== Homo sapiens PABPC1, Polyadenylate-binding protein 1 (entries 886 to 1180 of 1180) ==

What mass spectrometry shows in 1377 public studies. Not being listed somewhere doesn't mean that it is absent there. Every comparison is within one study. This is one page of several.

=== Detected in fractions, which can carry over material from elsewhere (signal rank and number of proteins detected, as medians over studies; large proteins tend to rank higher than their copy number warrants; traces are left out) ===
  hippocampus, extracellular vesicles	#170 of 870 (1 study)
  fibroblasts, cytosol (Homo sapiens with Murine respirovirus)	#440 of 5900 (1 study)
  iPSC-derived astrocytes, extracellular vesicles (Homo sapiens with JC polyomavirus)	#340 of 3600 (1 study)
  DiFi cells, supermeres	#190 of 1100 (2 studies, 170 to 210)
  fibroblasts, cytosol	#450 of 6100 (1 study)
  HPDE H6c7 cells, culture medium	#130 of 510 (1 study)
  MIHA cells, extracellular vesicles	#240 of 1800 (1 study)
  MDA-MB-231 cells, cytosol	#380 of 4200 (1 study)
  HEK293F cells, microsomes	#340 of 3500 (1 study)
  nasal epithelial cells, mucus	#370 of 4000 (1 study)
  bronchial epithelial cells, mucus	#370 of 4000 (1 study)
  fetal cortex cerebroids, soluble ECM fraction	#320 of 2800 (1 study)
  stomach, ultrafiltrate below 10 kDa	#250 of 1700 (1 study)
  brain microvascular endothelial cells, extracellular vesicles	#240 of 1500 (3 studies, 200 to 420)
  umbilical vein endothelial cells, mitochondria (Homo sapiens with Acinetobacter baumannii)	#310 of 2600 (1 study)
  16HBE14o- cells, microvesicles (Homo sapiens with Mycobacteroides abscessus)	#420 of 4500 (1 study)
  HEK293 cells, exported nanoparticle-condensate complexes	#320 of 2500 (1 study)
  vascular smooth muscle cells, extracellular vesicles	#390 of 3900 (1 study)
  HaCaT cells, culture medium	#220 of 1200 (2 studies, 200 to 240)
  myoblasts, membranes	#350 of 3000 (1 study)
  NCCIT cells, membranes	#380 of 3400 (1 study)
  H3255 cells, culture medium	#190 of 840 (1 study)
  iPSC-derived astrocytes, extracellular vesicles	#390 of 3600 (1 study)
  LN-18 cells, culture medium	#150 of 510 (1 study)
  dental pulp stem cells, culture medium	#310 of 2300 (1 study)
  tumoroids, culture medium	#180 of 760 (1 study)
  substantia nigra pars compacta, neuromelanin granules	#230 of 1200 (1 study)
  HEK293 cells, mitochondria	#370 of 3100 (6 studies, 260 to 490)
  U2OS cells, mitochondria	#310 of 2100 (1 study)
  MT-2 cells, culture medium (Homo sapiens with human T-lymphotropic virus 1)	#190 of 830 (1 study)
  HepG2 cells, culture medium	#230 of 1100 (1 study)
  RKO cells, culture medium	#320 of 2200 (1 study)
  RPE1 cells, DNA-protein cross-links	#330 of 2200 (1 study)
  RPE1 cells, chromatin	#480 of 4600 (1 study)
  A3.01 cells, extracellular vesicles	#190 of 770 (1 study)
  seminal plasma, extracellular vesicles	#330 of 2200 (1 study)
  DiFi cells, extracellular nanoparticles	#260 of 1300 (1 study)
  HEK293F cells, nucleus	#510 of 5100 (1 study)
  endometrial tumor, extracellular vesicles	#210 of 900 (1 study)
  U2OS cells, mitochondrial membranes	#430 of 3600 (1 study)
  glioblastoma cells, mitochondria-associated membranes	#620 of 7500 (1 study)
  1411H cells, culture medium	#230 of 990 (1 study)
  frontal cortex, sarkosyl-insoluble fraction	#200 of 720 (1 study)
  virions (Human betaherpesvirus 5 with Homo sapiens)	#390 of 2800 (1 study)
  fibroblasts, culture medium	#310 of 1700 (1 study)
  Expi293F cells, extracellular vesicles	#400 of 2900 (1 study)
  stem cells from human exfoliated deciduous teeth, culture medium	#350 of 2100 (1 study)
  HCC4011 cells, culture medium	#220 of 850 (1 study)
  MDA-MB-231 cells, membranes	#500 of 4300 (1 study)
  cerebral cortex, microvessels	#600 of 6100 (1 study)
  HEK293 cells, extracellular vesicles	#210 of 770 (1 study)
  REH cells, nucleus	#290 of 1400 (1 study)
  RPMI 8226 cells, cell surface	#390 of 2600 (2 studies, 120 to 670)
  SW480 cells, culture medium	#560 of 5100 (1 study)
  3D bone model, culture medium	#370 of 2300 (1 study)
  K562 cells, lysosomes	#480 of 3700 (1 study)
  SH-SY5Y cells, mitochondria	#430 of 3000 (1 study)
  HEK293 cells, chromatin	#540 of 4500 (1 study)
  BEAS-2B cells, nucleus	#480 of 3600 (1 study)
  HAP1 cells, nucleus	#400 of 2400 (1 study)
  MHCC97L cells, extracellular vesicles	#310 of 1500 (1 study)
  KBM-7 cells, chromatin	#460 of 3200 (1 study)
  umbilical vein endothelial cells, mitochondria	#440 of 2900 (1 study)
  OMM2.5 cells, extracellular vesicles	#330 of 1600 (1 study)
  HCC4006 cells, culture medium	#240 of 850 (1 study)
  NGP cells, plasma membrane	#620 of 5500 (1 study)
  adipocytes, mitochondria	#370 of 2000 (1 study)
  HEK293 cells, nucleus	#290 of 1200 (1 study)
  glioblastoma cells, culture medium	#410 of 2300 (2 studies, 300 to 520)
  U2OS cells, nucleus	#470 of 3100 (1 study)
  HD-MB03 cells, nucleus	#410 of 2200 (1 study)
  pancreatic cancer cell lines, nucleus	#480 of 2800 (1 study)
  Huh7 cells, nucleus	#600 of 4200 (1 study)
  MHCCLM3 cells, extracellular vesicles	#360 of 1500 (1 study)
  Ewing sarcoma xenograft tumors, plasma membrane (Homo sapiens with Mus musculus)	#400 of 1800 (1 study)
  pancreatic cancer cell lines, cell surface	#560 of 3600 (1 study)
  PLB-985 cells, extracellular vesicles	#370 of 1500 (1 study)
  MRC-5 cells, membranes	#510 of 2800 (1 study)
  HEK293T cells, culture medium	#380 of 1600 (1 study)
  foreskin fibroblasts, cytoplasm	#780 of 5900 (1 study)
  THP-1 cells, culture medium	#460 of 2000 (1 study)
  keratinocytes, culture medium	#420 of 1600 (1 study)
  PLB-985 cells, extracellular vesicles (Homo sapiens with Aspergillus fumigatus)	#410 of 1500 (1 study)
  BJ fibroblasts, protein aggregates	#410 of 1500 (1 study)
  IMR-90 cells, lysosomes	#390 of 1300 (1 study)
  K562 cells, mitochondria	#610 of 3100 (1 study)
  MDA-MB-231 cells, extracellular vesicles	#490 of 2000 (3 studies, 150 to 520)
  HCT116 cells, mitochondria	#570 of 2700 (1 study)
  retina, lysis buffer extract	#740 of 4400 (1 study)
  SH-SY5Y cells, plasma membrane	#770 of 4600 (1 study)
  metastatic melanoma tissue, extracellular vesicles	#880 of 6000 (1 study)
  bone marrow mesenchymal stromal cells, culture medium	#500 of 1900 (1 study)
  induced pluripotent stem cells, mitochondria-enriched membranes	#660 of 3300 (1 study)
  white matter, extracellular vesicles	#690 of 3500 (1 study)
  brain, sarkosyl-insoluble fraction	#590 of 2500 (1 study)
  HAP1 cells, mitochondria	#630 of 2700 (1 study)
  blood plasma, depleted of abundant proteins	#600 of 2200 (3 studies, 500 to 1000)
  Jurkat cells, extracellular vesicles	#780 of 3600 (1 study)
  mesenchymal stromal cells, extracellular vesicles	#620 of 2200 (1 study)
  fibroblasts, mitochondria-enriched membranes	#740 of 3100 (1 study)
  U2OS cells, mitochondria-enriched membranes	#830 of 3900 (1 study)
  retinal pigment epithelium, mitochondria-enriched fraction	#870 of 4100 (1 study)
  PANC-1 cells, extracellular vesicles	#720 of 2500 (1 study)
  IMR-90 cells, insoluble fraction	#1200 of 7300 (1 study)
  AMO-1 cells, cell surface	#830 of 3300 (1 study)
  SK-N-BE(2)-C cells, plasma membrane	#1000 of 4900 (1 study)
  SK-N-AS cells, plasma membrane	#980 of 4400 (1 study)
  HEK293T cells, mitochondria	#800 of 2800 (3 studies, 440 to 810)
  retina, RIPA buffer extract	#1100 of 4600 (1 study)
  foreskin fibroblasts, nucleus	#1100 of 4500 (1 study)
  IMR-90 cells, soluble fraction	#1400 of 7100 (1 study)
  NLF cells, plasma membrane	#1100 of 4300 (1 study)
  IMR-5 cells, plasma membrane	#1200 of 4500 (1 study)
  HEK293 cells, soluble fraction	#1200 of 4300 (1 study)
  NB-EBC1 cells, plasma membrane	#1300 of 5000 (1 study)
  hippocampus, lysis buffer extract	#1300 of 4300 (1 study)
  neuroblastoma xenograft, plasma membrane	#1300 of 4400 (1 study)
  angular gyrus, sarkosyl-insoluble fraction	#1900 of 7500 (1 study)

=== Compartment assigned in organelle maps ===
  nucleus	NCI-H1568 cells, NCI-H1975 cells, NCI-H2009 cells, MRC-5 cells, U2OS cells, THP-1 cells
  high-density nucleosol, including ribosome	HCC827 cells, MCF7 cells, NCI-H322 cells, U251 cells

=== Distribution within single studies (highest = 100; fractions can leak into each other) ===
  HBMEC/ciB cells crude membranes 100, hCMEC/D3 cells crude membranes 81, HBMEC/ciB cells plasma membrane 60, hCMEC/D3 cells plasma membrane 43
  A3 cells 100, MN-60 cells 85, CCRF-SB cells 66, RCH-ACV cells 62, down to BE-13 cells 30
  SU.86.86 cells 100, TT cells 60, KYSE-270 cells 59, COR-L24 cells 36
  MIA PaCa-2 cells 100, PL45 cells 99, AsPC-1 cells 79, Hs 766T cells 14
  SK-BR-3 cells membranes 100, PNT2 cells membranes 85, Caco-2 cells membranes 21
  PH5CM-LTb1 cells 100, PH5CH-LTm cells 93, SNU-182 cells 89, PH5CH cells 87, down to SNU-387 cells 50
  bone marrow reticulocytes 100, reticulocytes 35, red blood cells 2
  fractions of HEK293T cells: microsomes 100, REEP5-positive ER membrane vesicles 25, whole 25
  fractions of HEK293T cells: microsomes 100, SEC61b-positive ER membrane vesicles 32, whole 22

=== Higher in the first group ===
  PeS-9 (4 µM, 48 h) vs DMSO vehicle, in human 22Rv1 prostate cancer cells: 1.7× (n=3)
  EBV infection (2 days) vs uninfected, in primary B cells isolated from human peripheral blood and cultured: 2.3× (n=3)
  EBV infection (4 days) vs uninfected, in primary B cells isolated from human peripheral blood and cultured: 1.8× (n=3)
  EBV infection (7 days) vs uninfected, in primary B cells isolated from human peripheral blood and cultured: 1.6× (n=3)
  EBV infection (14 days) vs uninfected, in primary B cells isolated from human peripheral blood and cultured: 1.4× (n=3)
  EBV infection (28 days) vs uninfected, in primary B cells isolated from human peripheral blood and cultured: 1.3× (n=3)
  bone marrow (immature) reticulocytes vs circulating reticulocytes, in human bone marrow reticulocytes vs human circulating reticulocytes isolated from peripheral blood: 2.8× (n=4)
  triple-negative breast tumor vs matched adjacent non-tumor tissue, in surgically resected breast tissue from patients with triple-negative breast cancer: 2.1× (n=9)
  SARS-CoV-2 infection (24 h) vs mock, in human Calu-3 cells: 1.3× (n=3)
  anti-CD3/CD28 activation (12 h) vs unstimulated, in human CD4+ T cells isolated from peripheral blood: 2.1× (n=3)
  48 h after BCR stimulation vs before stimulation, in primary chronic lymphocytic leukemia B cells from peripheral blood of patients, cultured ex vivo: 2.2× (n=6)
  96 h after BCR stimulation vs before stimulation, in primary chronic lymphocytic leukemia B cells from peripheral blood of patients, cultured ex vivo: 2.2× (n=6)
  colon tumour vs non-tumour mucosa, in extracellular vesicles isolated from the interstitium of human colon tissue: 1.4× (n=10)
  conversion into adipocyte-like cells vs non-converted fibroblasts, in normal human dermal fibroblasts cultured in vitro: 3.8× (n=6)
  toxic epidermal necrolysis vs healthy skin, in pan-cytokeratin-positive keratinocytes laser-microdissected from FFPE skin biopsies of people: 1.6× (n=5)
  HSV-1 RF (3 h) vs mock, in nuclear fraction of primary human foreskin fibroblasts: 2.7× (n=3)
  MERS-CoV infection (24 h) vs mock, in human Huh7 hepatoma cells: 1.4× (n=3)
  lesional vs non-lesional skin of psoriasis patients, in laser-microdissected inner epidermis (excluding stratum corneum) of human skin biopsies: 1.6× (n=8)
  lesional psoriasis skin vs healthy control skin, in laser-microdissected inner epidermis (excluding stratum corneum) of human skin biopsies: 1.7× (n=8)
  classical Hodgkin lymphoma cells vs germinal centre B cells, in laser-microdissected cells from FFPE lymph node tissue of a patient with composite lymphoma: 2.1× (n=4, technical repeats)
  classical Hodgkin lymphoma cells vs small lymphocytic lymphoma cells, in laser-microdissected cells from FFPE lymph node tissue of a patient with composite lymphoma: 2.8× (n=4, technical repeats)
  M1 macrophages vs monocytes, in monocyte-derived myeloid cells from healthy human blood donors vs monocytes from healthy human blood donors: 1.5× (n=3)
  stimulation (anti-CD3/CD28, IL-12, IL-18, 18 h) vs IL-2 only, in IL-2 expanded human MAIT cells isolated from blood and cultured: 1.9× (n=4)
  doxycycline-induced expanded PABPN1 (Ala16) vs vehicle, in soluble nuclear fraction of human MB135 myoblasts with inducible PABPN1 Ala16: 2.6× (n=3)
  psoriatic lesional skin vs healthy skin, in skin biopsies of human volunteers and psoriasis patients: 3.6× (n=5)
  lesional vs normally looking skin of psoriasis patients, in skin biopsies of human volunteers and psoriasis patients: 2.3× (n=5)

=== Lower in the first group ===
  gefitinib (48 h) vs untreated, both with control siRNA, in human A431 epidermoid carcinoma cells: 1.7× (n=3)
  gefitinib (48 h) vs untreated, both with BCL6 siRNA, in human A431 epidermoid carcinoma cells: 2.1× (n=3)
  ulipristal acetate (12 weeks) vs before treatment, in laser-capture microdissected lobular epithelium and peri-lobular stroma from breast tissue of premenopausal women: 1.7× (n=4)
  TWS119 (7 µmol/L) vs DMSO, in chronically stimulated human primary CD8+ T cells expanded in culture: 2.2× (n=3)
  day 25 vs day 0 of differentiation, in human cerebral organoids derived from stem cells: 1.4× (n=4)
  day 43 vs day 0 of differentiation, in human cerebral organoids derived from stem cells: 1.4× (n=4)
  day 70 vs day 0 of differentiation, in human cerebral organoids derived from stem cells: 1.6× (n=4)
  day 120 vs day 0 of differentiation, in human cerebral organoids derived from stem cells: 1.6× (n=4)
  cortical organoids (IDMA medium) vs undifferentiated iPSCs, in 10-week cortical organoids differentiated from human induced pluripotent stem cells vs human induced pluripotent stem cells (UCLiOO017-A-1 line): 1.5× (n=3)
  cortical organoids (BrainPhys medium) vs undifferentiated iPSCs, in 10-week cortical organoids differentiated from human induced pluripotent stem cells vs human induced pluripotent stem cells (UCLiOO017-A-1 line): 2× (n=3)
  14 days of differentiation (PBS) vs undifferentiated, in human neural stem cells differentiated in culture for 14 days vs human neural stem cells in culture: 1.6× (n=3)
  90 days of differentiation vs undifferentiated stem cells, in human neocortex-derived neuroepithelial stem cell cultures: 1.6× (n=3)
  120 days of differentiation vs undifferentiated stem cells, in human neocortex-derived neuroepithelial stem cell cultures: 1.8× (n=2)
  embryoid body differentiation vs undifferentiated stem cells, in embryoid bodies differentiated from human H9 embryonic stem cells vs human H9 embryonic stem cells: 1.3× (n=3)
  Barrett's esophagus vs normal esophagus, in esophageal biopsies from humans: 1.8× (n=5)
  MRPS31 knockout vs wild type, in human HEK293 cells: 1.7× (n=4)
  cysteine-free medium vs complete medium (24 h), in human HEK293T cells: 1.7× (n=4)
  day 12 of hepatogenic differentiation vs day 0 undifferentiated, in human induced pluripotent stem cells undergoing hepatogenic differentiation: 2.1× (n=4)
  day 12 of HC3X differentiation vs day 0 undifferentiated, in human induced pluripotent stem cells undergoing hepatogenic differentiation: 2.6× (n=4)
  day 20 of HC3X differentiation vs day 0 undifferentiated, in human induced pluripotent stem cells undergoing hepatogenic differentiation: 2.8× (n=4)
  venetoclax-azacitidine resistant subline vs parental, in human HL-60 acute myeloid leukemia cells: 1.9× (n=4)
  ionizing radiation-induced senescence vs proliferating cells, in human hTERT RPE-1 retinal pigment epithelial cells: 1.7× (n=4)
  poliovirus (3 h) vs mock, in polysomes isolated from human Huh7 cells: 2.2× (n=3)
  poliovirus (4 h) vs mock, in polysomes isolated from human Huh7 cells: 1.7× (n=3)
  induced hepatocytes vs iPSCs, both control, in induced hepatocytes differentiated from human iPSCs in culture vs human induced pluripotent stem cells: 1.6× (n=5)
  Ngn2-induced neurons (18 days) vs hiPSCs, in human hiPSC-derived Ngn2-induced neurons vs human hiPSCs: 2.8× (n=2)
  differentiation time point 10 vs time point 1, in human iPSC-derived NGN2-induced glutamatergic neurons: 2.4× (n=2)
  day 2 vs day 0 of neuronal differentiation, in H9 human embryonic stem cells differentiating into induced neurons by NGN2 induction: 1.4× (n=2)
  day 4 vs day 0 of neuronal differentiation, in H9 human embryonic stem cells differentiating into induced neurons by NGN2 induction: 1.8× (n=2)
  day 6 vs day 0 of neuronal differentiation, in H9 human embryonic stem cells differentiating into induced neurons by NGN2 induction: 1.8× (n=2)
  day 8 vs day 0 of neuronal differentiation, in H9 human embryonic stem cells differentiating into induced neurons by NGN2 induction: 1.8× (n=2); this study has 2 more such comparisons
  9 days of differentiation vs undifferentiated iPSCs, in human iPSC-derived NGN2-induced glial-free excitatory neurons (igNeurons) differentiated from iPSCs: 4.1× (n=3)
  day 40 neurons vs undifferentiated iPSCs, in human iPSC-derived NGN2-induced glial-free excitatory neurons (igNeurons) differentiated from iPSCs: 3.5× (n=3)
  day 7 of neuronal induction vs undifferentiated iPSCs, in human iPSC-derived cells carrying doxycycline-inducible NGN2, cultured feeder-free: 1.9× (n=3)
  day 14 of neuronal induction vs undifferentiated iPSCs, in human iPSC-derived cells carrying doxycycline-inducible NGN2, cultured feeder-free: 2.1× (n=3)
  day 60 vs day 5 of maturation, wild type, in human iPSC-derived cardiomyocytes: 2× (n=3)
  day 60 vs day 5 of maturation, cTnC D65A mutant, in human iPSC-derived cardiomyocytes: 2.4× (n=3)
  day 17 of differentiation vs day 0, in human induced pluripotent stem cells differentiated into keratinocytes in culture: 1.7× (n=5)
  day 3 of neuronal differentiation vs undifferentiated iPSCs, in human KOLF2.1J iPSCs differentiated into neurons in culture: 1.6× (n=5)
  day 7 of neuronal differentiation vs undifferentiated iPSCs, in human KOLF2.1J iPSCs differentiated into neurons in culture: 2.1× (n=5)
  day 10 of neuronal differentiation vs undifferentiated iPSCs, in human KOLF2.1J iPSCs differentiated into neurons in culture: 2.2× (n=5)
  day 14 of neuronal differentiation vs undifferentiated iPSCs, in human KOLF2.1J iPSCs differentiated into neurons in culture: 2.3× (n=5); this study has 2 more such comparisons
  day 5 vs day 0 of doxycycline-induced NGN3 differentiation, in human NGN3-inducible iPSC-derived neurons (NGN3m line) differentiated in culture: 2.3× (n=3)
  day 5 vs day 3 of doxycycline-induced NGN3 differentiation, in human NGN3-inducible iPSC-derived neurons (NGN3m line) differentiated in culture: 1.6× (n=3)
  day 13 of differentiation vs day 0 iPSCs, in human Ff-I01 iPSCs differentiated into hepatocyte-like cells in 2D culture: 1.3× (n=3)
  PMA vs untreated, in SNORD127-inactivated cells, in human K562 cells with SNORD127 gene inactivated: 1.5× (n=3)
  PMA vs untreated, in SNORD91A-inactivated cells, in human K562 cells with SNORD91A gene inactivated: 1.5× (n=4)
  differentiation day 1 (24 h) vs proliferating myoblasts (day -1), in immortalized human KM155C25 skeletal muscle satellite cells: 1.4× (n=3)
  differentiation day 2 (48 h) vs proliferating myoblasts (day -1), in immortalized human KM155C25 skeletal muscle satellite cells: 1.4× (n=3)
  differentiation day 3 (72 h) vs proliferating myoblasts (day -1), in immortalized human KM155C25 skeletal muscle satellite cells: 1.7× (n=3)
  differentiation day 4 (96 h) vs proliferating myoblasts (day -1), in immortalized human KM155C25 skeletal muscle satellite cells: 1.8× (n=3)
  day 15 of differentiation vs day 0, wild type, in human LUHMES cells differentiated towards neurons in culture: 1.8× (n=3)
  STARD7 shRNA knockdown vs control shRNA, in human MCF7 breast cancer cells: 1.7× (n=3)
  palbociclib (7 days) vs DMSO, in serum-containing medium, in human MDA-MB-231 breast cancer cells: 1.7× (n=2)
  palbociclib (7 days) vs DMSO, serum-free medium for the last 24 h, in human MDA-MB-231 breast cancer cells: 1.4× (n=3)
  100 nM crenolanib vs DMSO control, in human MOLM-14 acute myeloid leukemia cells: 1.3× (n=3)
  100 nM crenolanib vs DMSO control, in extracellular vesicles secreted by human MOLM-14 acute myeloid leukemia cells: 1.5× (n=3)
  10 nM crenolanib plus 50 nM HPI-1 vs DMSO control, in extracellular vesicles secreted by human MOLM-14 acute myeloid leukemia cells: 1.5× (n=3)
  differentiation time point 10 vs time point 1, in human iPSC-derived patterned motor neurons: 2.1× (n=2)
  differentiation medium vs proliferation medium, in immortalized human skeletal muscle cells (7304.1 line) in differentiation medium vs immortalized human skeletal muscle cells (7304.1 line) in proliferation medium: 1.5× (n=3)
  day 21 neural stem cells vs day 0 iPSCs, in 3D neural stem cell spheroids derived from human SBAD2 iPSCs by neural induction vs human SBAD2 induced pluripotent stem cells: 1.6× (n=5)
  5 uM brequinar (24 h) vs DMSO, in human PaTu-8902 pancreatic cancer cells: 2.2× (n=3)
  5 uM brequinar (7 days) vs DMSO, in human PaTu-8902 pancreatic cancer cells: 1.3× (n=3)
  5 uM brequinar (24 h) vs DMSO, in human PaTu-8988T pancreatic cancer cells: 1.7× (n=3)
  signet ring carcinoma cells vs non-cancerous epithelial cells, in laser-microdissected cells from formalin-fixed prostate tissue of a patient with signet ring cell carcinoma: 2× (n=3)
  erythrocytes vs circulating reticulocytes, in human erythrocytes isolated from peripheral blood vs human circulating reticulocytes isolated from peripheral blood: 10× (n=4)
  day 3 vs day 0 of neuronal induction, 2D culture, in human ReNcell neural stem cells differentiated into neurons: 1.9× (n=2)
  day 8 vs day 0 of neuronal induction, 2D culture, in human ReNcell neural stem cells differentiated into neurons: 1.9× (n=2)
  day 18 vs day 0 of neuronal induction, 2D culture, in human ReNcell neural stem cells differentiated into neurons: 1.9× (n=2)
  day 3 vs day 0 of neuronal induction, 3D culture, in human ReNcell neural stem cells differentiated into neurons: 1.5× (n=2); this study has 2 more such comparisons
  differentiated vs undifferentiated, wild type, in human SH-SY5Y neuroblastoma cells: 1.6× (n=3)
  retinoic acid in 10% FBS for 6 days vs undifferentiated, in human SH-SY5Y neuroblastoma cells: 1.7× (n=3)
  retinoic acid in 3% FBS for 6 days vs undifferentiated, in human SH-SY5Y neuroblastoma cells: 1.5× (n=3)
  differentiation for 10 days vs undifferentiated, wild type, in human SH-SY5Y neuroblastoma cells: 1.8× (n=3)
  FB23-2 (8 µM, 24 h) vs DMSO, in patient-derived SU-DIPGXIII diffuse midline glioma cells: 1.7× (n=3)
  hypospermatogenesis vs obstructive azoospermia with normal spermatogenesis, in formalin-fixed paraffin-embedded testis biopsies from men with azoospermia: 1.8× (n=9)
  PMA-differentiated M0 macrophages vs undifferentiated THP-1 monocytes, in PMA-differentiated human THP-1 macrophages vs human THP-1 cells: 1.9× (n=3)
  aging vs control, in human WI-38 fibroblast cells: 1.6×

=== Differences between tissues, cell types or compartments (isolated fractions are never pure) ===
  embryonal carcinoma cells vs foreskin fibroblasts, in Homo sapiens: 1.9× higher (n=3)
  nucleus vs cytosol, resting cells, in Homo sapiens CD4+ T cells: 2.1× lower (n=3)
  membrane/organelle fraction vs cytosol, resting cells, in Homo sapiens CD4+ T cells: 1.7× lower (n=3)
  nucleus vs cytoplasm in mock-infected cells, in Homo sapiens cultured cells: 1.7× higher (n=4)
  cultured fibroblasts vs cultured keratinocytes, in Homo sapiens: 2.1× higher (n=5)
  exomeres vs extracellular vesicle pellet, 2D culture, in conditioned medium of human DiFi colorectal cancer cells: 4.2× higher (n=3)
  supermeres vs extracellular vesicle pellet, 2D culture, in conditioned medium of human DiFi colorectal cancer cells: 4.4× higher (n=3)
  exomeres vs extracellular vesicle pellet, 3D culture, in conditioned medium of human DiFi colorectal cancer cells: 4.2× higher (n=3)
  supermeres vs extracellular vesicle pellet, 3D culture, in conditioned medium of human DiFi colorectal cancer cells: 3.1× higher (n=3)
  fibroblastic foci vs IPF alveoli, in laser-capture microdissected formalin-fixed lung tissue from humans: 1.8× lower (n=12)
  foreskin fibroblasts vs H9 embryonic stem cells, in Homo sapiens: 1.3× lower (n=3)
  foreskin fibroblasts vs HS980 embryonic stem cells, in Homo sapiens: 1.4× lower (n=3)
  tumor cell regions vs cancer-associated fibroblast regions, in Homo sapiens: 1.8× higher (n=3)
  plasma membrane vs crude membrane in HBMEC/ciB cells, in Homo sapiens HBMEC/ciB cells: 1.5× lower (n=3)
  plasma membrane vs crude membrane in hCMEC/D3 cells, in Homo sapiens hCMEC/D3 cells: 1.9× lower (n=3)
  nuclear fraction vs cytoplasmic fraction, in Homo sapiens HEK293F cells: 2.4× lower (n=4)
  microsomes vs cell lysate, in human HEK293T cells expressing cleavable epitope-tagged REEP5: 3.8× higher (n=3)
  microsomes vs cell lysate, in human HEK293T cells expressing cleavable epitope-tagged SEC61b: 4.3× higher (n=3)
  neurites vs somata, wild-type ZNF804A, in Homo sapiens iPSC-derived cortical neurons: 1.5× lower (n=5)
  low-density vs normal-density neutrophils, both from G-CSF-treated donors, in Homo sapiens: 1.9× higher (n=6)
  low-density vs normal-density neutrophils, both after surgery, in Homo sapiens: 2× higher (n=4)
  monocytes vs CD8+ T cells, in Homo sapiens: 1.6× higher (n=4)
  nucleus vs whole cell input, in human neural stem cells: 1.7× lower (n=4)
  nucleus vs cytosol, in human neural stem cells: 1.8× lower (n=4)
  ductal organoids vs exocrine tissue, in Homo sapiens: 4.3× higher (n=2)
  PC3 vs 22RV1 cells, both vehicle controls in full medium, in Homo sapiens: 2.2× higher (n=2)
  SCC-25 cells vs HSC-6 cells, in Homo sapiens: 1.5× higher (n=3)
  small extracellular vesicles vs cell lysate, in human SW480 colorectal cancer cells: 4.4× lower (n=3)
  large extracellular vesicles vs cell lysate, in human SW480 colorectal cancer cells: 4.3× lower (n=3)
  small membrane-bound remnants vs cell lysate, in human SW480 colorectal cancer cells: 2.2× lower (n=3)
  small extracellular vesicles vs cell lysate, in human SW620 colorectal cancer cells: 6.5× lower (n=3)
  large extracellular vesicles vs cell lysate, in human SW620 colorectal cancer cells: 3.8× lower (n=3)
  small membrane-bound remnants vs cell lysate, in human SW620 colorectal cancer cells: 2.8× lower (n=3)
  extracellular vesicles vs whole cell lysate, in Homo sapiens trophectoderm stem cells: 1.7× lower (n=6)

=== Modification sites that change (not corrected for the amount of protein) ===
  K213 acetylation (P11940): HDAC3 knockout with catalytically inactive HDAC3 vs wild type, in human HAP1 cells: 1.4× lower (n=3)
  K284 ubiquitination (diGly remnant on lysine) (P11940): CCNF knockout vs wild type, in human SH-SY5Y cells: 1.9× higher (n=4)
  K284 ubiquitination (GlyGly on lysine) (P11940): CSK inhibitor (5 min) vs DMSO, in human TMD8 B-cell lymphoma cells: 2× higher (n=2)
  S237 phosphorylation (P11940): 10% serum (10 min) vs untreated, in human BT-474 cells: 4.3× lower (n=4)
  S237 phosphorylation (P11940): copanlisib (24 h) vs vehicle control (24 h), in human pancreatic ductal adenocarcinoma cells: 3× higher (n=3)
  S237 phosphorylation (P11940): copanlisib plus subasumstat (24 h) vs vehicle control (24 h), in human pancreatic ductal adenocarcinoma cells: 2.6× higher (n=3)
  S315 phosphorylation (P11940): copanlisib (24 h) vs vehicle control (24 h), in human pancreatic ductal adenocarcinoma cells: 2.2× higher (n=3)
  S315 phosphorylation (P11940): copanlisib plus subasumstat (24 h) vs vehicle control (24 h), in human pancreatic ductal adenocarcinoma cells: 2.2× higher (n=3)
  S315 phosphorylation (P11940): 8 days vs 0 min of differentiation, in human pluripotent stem cells differentiating into cerebral organoids: 1.4× lower (n=4)
  S315 phosphorylation (P11940): LB-100 (4 µM, 12 h) vs untreated, in human SW-480 colorectal adenocarcinoma cells: 1.8× higher (n=4)
  S342 phosphorylation (P11940): DYRK1A(WT)-SFB overexpression vs parental, in human RPE-1 retinal pigment epithelial cells: 1.9× lower (n=4)
  S342 phosphorylation (P11940): kinase-dead DYRK1A(K188R)-SFB vs wild-type DYRK1A-SFB overexpression, in human RPE-1 retinal pigment epithelial cells: 1.7× higher (n=4)
  S434 phosphorylation (P11940): 30 min anti-IgM stimulation vs unstimulated, both with DMSO solvent, in human BL-2 Burkitt lymphoma cells: 1.5× lower (n=2)
  S434 phosphorylation (P11940): vvDD-IL2 vaccinia virus infection vs mock, in human PANC-1 pancreatic carcinoma cells: 1.6× lower (n=4)
  S96 phosphorylation (P11940): copanlisib (24 h) vs vehicle control (24 h), in human pancreatic ductal adenocarcinoma cells: 3.2× higher (n=3)
  S96 phosphorylation (P11940): copanlisib plus subasumstat (24 h) vs vehicle control (24 h), in human pancreatic ductal adenocarcinoma cells: 3.2× higher (n=3)
  T319 phosphorylation (P11940): copanlisib (24 h) vs vehicle control (24 h), in human pancreatic ductal adenocarcinoma cells: 2.2× higher (n=3)
  T319 phosphorylation (P11940): copanlisib plus subasumstat (24 h) vs vehicle control (24 h), in human pancreatic ductal adenocarcinoma cells: 2.2× higher (n=3)
  T321 phosphorylation (P11940): copanlisib (24 h) vs vehicle control (24 h), in human pancreatic ductal adenocarcinoma cells: 2.6× higher (n=3)
  T321 phosphorylation (P11940): copanlisib plus subasumstat (24 h) vs vehicle control (24 h), in human pancreatic ductal adenocarcinoma cells: 2.7× higher (n=3)
  T576 phosphorylation (P11940): 10% serum (10 min) vs untreated, in human ML-1 cells: 23× higher (n=4)
  T635 phosphorylation (P11940): vvDD-IL2 vaccinia virus infection vs mock, in human PANC-1 pancreatic carcinoma cells: 1.8× higher (n=4)
  Y194 phosphorylation (P11940): imatinib-resistant ImR vs parental K562, both drug-free, in human K562 chronic myeloid leukemia cells and their imatinib-resistant derivative ImR: 2.7× higher (n=4)
  Y291 phosphotyrosine (P11940): pirtobrutinib vs DMSO in wild-type BTK cells, in human TMD8 lymphoma cells expressing BTK: 1.7× higher (n=2)
  Y297 phosphorylation (P11940): 30 min anti-IgM stimulation vs unstimulated, both with DMSO solvent, in human BL-2 Burkitt lymphoma cells: 1.5× higher (n=2)
  Y364 phosphorylation (P11940): imatinib vs untreated in K562, in human K562 chronic myeloid leukemia cells and their imatinib-resistant derivative ImR: 3.5× lower (n=4)
  Y400 phosphotyrosine (P11940): BTK L528W vs wild-type BTK, both DMSO-treated, in human TMD8 lymphoma cells expressing BTK: 2.2× lower (n=2)
  Y400 phosphotyrosine (P11940): pirtobrutinib vs DMSO in wild-type BTK cells, in human TMD8 lymphoma cells expressing BTK: 2.6× lower (n=2)